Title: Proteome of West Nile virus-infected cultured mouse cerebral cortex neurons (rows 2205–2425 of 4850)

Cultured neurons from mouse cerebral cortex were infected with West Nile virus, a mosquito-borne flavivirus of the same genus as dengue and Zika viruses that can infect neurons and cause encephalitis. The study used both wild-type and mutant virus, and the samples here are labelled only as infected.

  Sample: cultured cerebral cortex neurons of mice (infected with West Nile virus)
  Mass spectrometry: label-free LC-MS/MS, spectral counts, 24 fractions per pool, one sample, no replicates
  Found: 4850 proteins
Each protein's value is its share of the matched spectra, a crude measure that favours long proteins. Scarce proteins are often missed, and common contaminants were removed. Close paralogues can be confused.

Symbol,Name,Amount (ppm)
Map2k4,Dual specificity mitogen-activated protein kinase kinase 4,99
Pes1,Pescadillo homolog,99
Nup188,Nucleoporin NUP188,99
Mrpl39,Large ribosomal subunit protein mL39,99
Rims1,Regulating synaptic membrane exocytosis protein 1,99
Rab4b,Ras-related protein Rab-4B,99
Wdr3,WD repeat-containing protein 3,99
Nop2,28S rRNA (cytosine-C(5))-methyltransferase,99
Prkci,Protein kinase C iota type,99
Papola,Poly(A) polymerase alpha,99
Hprt1,Hypoxanthine-guanine phosphoribosyltransferase,99
Saal1,Protein SAAL1,99
Vta1,Vacuolar protein sorting-associated protein VTA1 homolog,99
Nell2,Protein kinase C-binding protein NELL2,99
Rptor,Regulatory-associated protein of mTOR,99
Cul4a,Cullin-4A,99
Snrpa,U1 small nuclear ribonucleoprotein A,99
Nub1,NEDD8 ultimate buster 1,99
Ptpn1,Tyrosine-protein phosphatase non-receptor type 1,99
Trappc9,Trafficking protein particle complex subunit 9,99
Syn2,Synapsin-2,99
Trappc3,Trafficking protein particle complex subunit 3,99
Bpnt1,"3'(2'),5'-bisphosphate nucleotidase 1",99
Armcx2,Armadillo repeat-containing X-linked protein 2,99
Tsc1,Hamartin,99
Vat1l,Synaptic vesicle membrane protein VAT-1 homolog-like,99
Gnb4,Guanine nucleotide-binding protein subunit beta-4,99
Rph3a,Rabphilin-3A,95
Crnkl1,Crooked neck-like protein 1,95
Txlna,Alpha-taxilin,95
Cadm2,Cell adhesion molecule 2,95
Epb41l2,Band 4.1-like protein 2,95
Fam120c,Constitutive coactivator of PPAR-gamma-like protein 2,95
Ergic1,Endoplasmic reticulum-Golgi intermediate compartment protein 1,95
Plpbp,Pyridoxal phosphate homeostasis protein,95
Lrsam1,E3 ubiquitin-protein ligase LRSAM1,95
Mad1l1,Mitotic spindle assembly checkpoint protein MAD1,95
Atp5me,"ATP synthase F(0) complex subunit e, mitochondrial",95
Pdhx,"Pyruvate dehydrogenase protein X component, mitochondrial",95
Ugdh,UDP-glucose 6-dehydrogenase,95
Emc2,ER membrane protein complex subunit 2,95
Sec13,Protein SEC13 homolog,95
Fads2,Acyl-CoA 6-desaturase,95
Clip3,CAP-Gly domain-containing linker protein 3,95
Ankib1,Ankyrin repeat and IBR domain-containing protein 1,95
Gas7,Growth arrest-specific protein 7,95
Psmd9,26S proteasome non-ATPase regulatory subunit 9,95
Nck2,Cytoplasmic protein NCK2,95
Bsg,Basigin,95
Pcnp,PEST proteolytic signal-containing nuclear protein,95
Pura,Transcriptional activator protein Pur-alpha,95
Pcyt1b,Choline-phosphate cytidylyltransferase B,95
Chmp5,Charged multivesicular body protein 5,95
Eif4e,Eukaryotic translation initiation factor 4E,95
Rab3b,Ras-related protein Rab-3B,95
Clcn6,H(+)/Cl(-) exchange transporter 6,95
Hectd3,E3 ubiquitin-protein ligase HECTD3,95
Usp8,Ubiquitin carboxyl-terminal hydrolase 8,95
Cdkn1b,Cyclin-dependent kinase inhibitor 1B,95
Alcam,CD166 antigen,95
Parn,Poly(A)-specific ribonuclease PARN,95
Spats2,Spermatogenesis-associated serine-rich protein 2,95
Lman2,Vesicular integral-membrane protein VIP36,95
Pex19,Peroxisomal biogenesis factor 19,95
Rai1,Retinoic acid-induced protein 1,95
Atp13a1,Endoplasmic reticulum transmembrane helix translocase,95
Iqsec1/Iqsec2,IQ motif and SEC7 domain-containing protein 1,95
Gtf2e1,General transcription factor IIE subunit 1,95
Acadm,"Medium-chain specific acyl-CoA dehydrogenase, mitochondrial",95
Cc2d1a,Coiled-coil and C2 domain-containing protein 1A,95
Atg4b,Cysteine protease ATG4B,95
Pde1b,"Dual specificity calcium/calmodulin-dependent 3',5'-cyclic nucleotide phosphodiesterase 1B",95
Tbc1d10b,TBC1 domain family member 10B,95
Tecpr1,Tectonin beta-propeller repeat-containing protein 1,95
Ufd1,Ubiquitin recognition factor in ER-associated degradation protein 1,95
Tpd52l2,Tumor protein D54,95
Mrrf,"Ribosome-recycling factor, mitochondrial",95
Tcaf1,TRPM8 channel-associated factor 1,95
Vps33b,Vacuolar protein sorting-associated protein 33B,95
Rsu1,Ras suppressor protein 1,95
Aldh3a2,Aldehyde dehydrogenase family 3 member A2,95
Gatd1,Glutamine amidotransferase-like class 1 domain-containing protein 1,95
Rrp12,RRP12-like protein,95
Efl1,Elongation factor-like GTPase 1,95
Adrm1,Proteasomal ubiquitin receptor ADRM1,95
Flot1,Flotillin-1,95
Gtf2e2,General transcription factor IIE subunit 2,95
Ap3m1,AP-3 complex subunit mu-1,95
Scai,Protein SCAI,95
Ccdc88c,Protein Daple,95
Gstm5,Glutathione S-transferase Mu 5,95
Ndufa4,Cytochrome c oxidase subunit NDUFA4,91
Acsf2,"Medium-chain acyl-CoA ligase ACSF2, mitochondrial",91
Shmt1,"Serine hydroxymethyltransferase, cytosolic",91
Srrm1,Serine/arginine repetitive matrix protein 1,91
Pcyt2,Ethanolamine-phosphate cytidylyltransferase,91
Mpc2,Mitochondrial pyruvate carrier 2,91
Paxbp1,PAX3- and PAX7-binding protein 1,91
Ndufa7,NADH dehydrogenase [ubiquinone] 1 alpha subcomplex subunit 7,91
Isoc2a,Isochorismatase domain-containing protein 2A,91
Ftsj3,pre-rRNA 2'-O-ribose RNA methyltransferase FTSJ3,91
Ttyh3,Protein tweety homolog 3,91
Unk,RING finger protein unkempt homolog,91
Tecr,Very-long-chain enoyl-CoA reductase,91
Ppil1,Peptidyl-prolyl cis-trans isomerase-like 1,91
Agap1,"Arf-GAP with GTPase, ANK repeat and PH domain-containing protein 1",91
Sars2,"Serine--tRNA ligase, mitochondrial",91
Plgrkt,Plasminogen receptor (KT),91
Rabl6,Rab-like protein 6,91
Nt5c,"5'(3')-deoxyribonucleotidase, cytosolic type",91
Wdr43,WD repeat-containing protein 43,91
Pmvk,Phosphomevalonate kinase,91
Sez6l2,Seizure 6-like protein 2,91
Ptprd,Receptor-type tyrosine-protein phosphatase delta,91
Sh3glb2,Endophilin-B2,91
Lhpp,Phospholysine phosphohistidine inorganic pyrophosphate phosphatase,91
Stat3,Signal transducer and activator of transcription 3,91
Tbc1d24,TBC1 domain family member 24,91
Nup62,Nuclear pore glycoprotein p62,91
Pde10a,"cAMP and cAMP-inhibited cGMP 3',5'-cyclic phosphodiesterase 10A",91
Tceal5,Transcription elongation factor A protein-like 5,91
Dnajc11,DnaJ homolog subfamily C member 11,91
Ppil2,RING-type E3 ubiquitin-protein ligase PPIL2,91
Rbm17,Splicing factor 45,91
Ranbp9,Ran-binding protein 9,91
Ubr3,E3 ubiquitin-protein ligase UBR3,91
Fyttd1,UAP56-interacting factor,91
Tm9sf2,Transmembrane 9 superfamily member 2,91
Igf2bp2,Insulin-like growth factor 2 mRNA-binding protein 2,91
Ppp6r1,Serine/threonine-protein phosphatase 6 regulatory subunit 1,91
Inpp1,Inositol polyphosphate 1-phosphatase,91
Ndufs4,"NADH dehydrogenase [ubiquinone] iron-sulfur protein 4, mitochondrial",91
Polb,DNA polymerase beta,91
Rab3gap1,Rab3 GTPase-activating protein catalytic subunit,91
Syn3,Synapsin-3,91
Qki,KH domain-containing RNA-binding protein QKI,91
Unc45a,Protein unc-45 homolog A,91
Hmg20a,High mobility group protein 20A,91
Ppih,Peptidyl-prolyl cis-trans isomerase H,91
Phf2,Lysine-specific demethylase PHF2,91
Sos1,Son of sevenless homolog 1,91
Xrcc1,DNA repair protein XRCC1,91
Cisd1,CDGSH iron-sulfur domain-containing protein 1,91
Mrps22,Small ribosomal subunit protein mS22,91
Itch,E3 ubiquitin-protein ligase Itchy,91
Csnk1d/Csnk1e,Casein kinase I isoform delta,91
H2ac21/H2ax,Histone H2A type 2-B,91
Epn1,Epsin-1,91
Sri,Sorcin,91
Ddx54,ATP-dependent RNA helicase DDX54,91
Vasp,Vasodilator-stimulated phosphoprotein,91
Smap2,Stromal membrane-associated protein 2,91
Srbd1,S1 RNA-binding domain-containing protein 1,91
Nos1,Nitric oxide synthase 1,91
Brd7,Bromodomain-containing protein 7,91
Fen1,Flap endonuclease 1,91
Trmt1l,tRNA (guanine(27)-N(2))-dimethyltransferase,91
Brd8,Bromodomain-containing protein 8,91
Fech,"Ferrochelatase, mitochondrial",91
Etfdh,"Electron transfer flavoprotein-ubiquinone oxidoreductase, mitochondrial",91
Daam1,Disheveled-associated activator of morphogenesis 1,87
Mtss2,Protein MTSS 2,87
Cpne1,Copine-1,87
Myo9a,Unconventional myosin-IXa,87
Elmo2,Engulfment and cell motility protein 2,87
Ngef,Ephexin-1,87
Tmcc1,Transmembrane and coiled-coil domains protein 1,87
Nipsnap2,Protein NipSnap homolog 2,87
Ep300,Histone acetyltransferase p300,87
Wdr18,WD repeat-containing protein 18,87
Scamp1,Secretory carrier-associated membrane protein 1,87
Washc4,WASH complex subunit 4,87
Cadm3,Cell adhesion molecule 3,87
Dynlrb1,Dynein light chain roadblock-type 1,87
Ncstn,Nicastrin,87
Ppp1r18,Phostensin,87
Chn1,N-chimaerin,87
Ap3m2,AP-3 complex subunit mu-2,87
Cnbp,CCHC-type zinc finger nucleic acid binding protein,87
Tsg101,Tumor susceptibility gene 101 protein,87
Map1lc3a,Microtubule-associated protein 1 light chain 3 alpha,87
Mkln1,Muskelin,87
Eipr1,EARP and GARP complex-interacting protein 1,87
Thoc6,THO complex subunit 6 homolog,87
Faap100,Fanconi anemia core complex-associated protein 100,87
Ptms,Parathymosin,87
Bicd2,Protein bicaudal D homolog 2,87
Tomm22,Mitochondrial import receptor subunit TOM22 homolog,87
Stt3b,Dolichyl-diphosphooligosaccharide--protein glycosyltransferase subunit STT3B,87
Nup88,Nuclear pore complex protein Nup88,87
Magi2,"Membrane-associated guanylate kinase, WW and PDZ domain-containing protein 2",87
Lnpk,Endoplasmic reticulum junction formation protein lunapark,87
Smarca1,SWI/SNF-related matrix-associated actin-dependent regulator of chromatin subfamily A member 1,87
MFAP1_MOUSE,Microfibrillar-associated protein 1,87
Shoc2,Leucine-rich repeat protein SHOC-2,87
Sec24a,Protein transport protein Sec24A,87
Pdcd6,Programmed cell death protein 6,87
Poldip2,Polymerase delta-interacting protein 2,87
Ppp4c,Serine/threonine-protein phosphatase 4 catalytic subunit,87
Igbp1,Immunoglobulin-binding protein 1,87
Neo1,Neogenin,87
Rad50,DNA repair protein RAD50,87
Rbfox2,RNA binding protein fox-1 homolog 2,87
Apip,Methylthioribulose-1-phosphate dehydratase,87
Psd,PH and SEC7 domain-containing protein 1,87
P4ha1,Prolyl 4-hydroxylase subunit alpha-1,87
Rab21,Ras-related protein Rab-21,87
Syne1,Nesprin-1,87
Rab12,Ras-related protein Rab-12,87
Ptprk,Receptor-type tyrosine-protein phosphatase kappa,87
Fth1,Ferritin heavy chain,87
Trim24,Transcription intermediary factor 1-alpha,87
Nup85,Nuclear pore complex protein Nup85,87
Nup54,Nuclear pore complex protein Nup54,87
Tle3,Transducin-like enhancer protein 3,87
Ash2l,Set1/Ash2 histone methyltransferase complex subunit ASH2,87
Kif15,Kinesin-like protein KIF15,87
Ccz1,Vacuolar fusion protein CCZ1 homolog,87
Mogs,Mannosyl-oligosaccharide glucosidase,87
Rpl34,Large ribosomal subunit protein eL34,87
Agrn,Agrin,87